## Probable cinnamyl alcohol dehydrogenase 3 (CAD3), Oryza sativa [Q337Y2]

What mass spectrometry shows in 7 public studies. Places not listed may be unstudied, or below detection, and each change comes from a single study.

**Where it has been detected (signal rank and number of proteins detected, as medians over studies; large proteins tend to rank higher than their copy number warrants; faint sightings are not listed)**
• leaf  no. 820 of 2900 (5 studies, 600 to 4000)
• leaf (Oryza sativa with Magnaporthe oryzae)  no. 780 of 2300 (1 study)
• seedling  no. 1200 of 4200 (1 study)
• shoot  no. 1900 of 4300 (1 study)
• shoot (Oryza sativa with Rhizoctonia solani)  no. 1900 of 4300 (1 study)